# Plasma proteome of female Göttingen minipigs 10 days after 2.1 Gy total body irradiation

Female Göttingen minipigs were exposed to 2.1 Gy of whole-body gamma irradiation, a dose that injures the bone marrow and lymphoid organs. Plasma collected 10 days later was compared with pre-exposure plasma from the same animals. Albumin was reduced by ethanol precipitation before label-free LC-MS/MS.

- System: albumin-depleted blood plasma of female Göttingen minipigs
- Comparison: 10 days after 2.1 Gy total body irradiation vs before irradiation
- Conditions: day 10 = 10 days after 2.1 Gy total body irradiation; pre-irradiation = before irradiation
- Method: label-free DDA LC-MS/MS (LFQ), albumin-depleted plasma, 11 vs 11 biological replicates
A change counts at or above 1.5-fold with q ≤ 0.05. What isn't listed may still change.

Of 130 proteins tested, 1 was higher and 3 lower in “day 10” than in “pre-irradiation”.

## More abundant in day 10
- Complement C1q B chain (C1QB) | 1.7-fold, 8/9 agree

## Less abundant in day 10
- Ig-like domain-containing protein (A0A287ANX9) | 2.4-fold, 6/7 agree
- Joining chain of multimeric IgA and IgM (JCHAIN) | 1.8-fold, 9/10 agree
- Immunoglobulin heavy constant mu (IGHM) | 1.8-fold, 10/11 agree

IgM heavy chain, the joining chain of IgA and IgM, and an Ig-like domain-containing protein fell, consistent with depletion of antibody-producing B cells. Complement C1q B chain rose about 1.7-fold.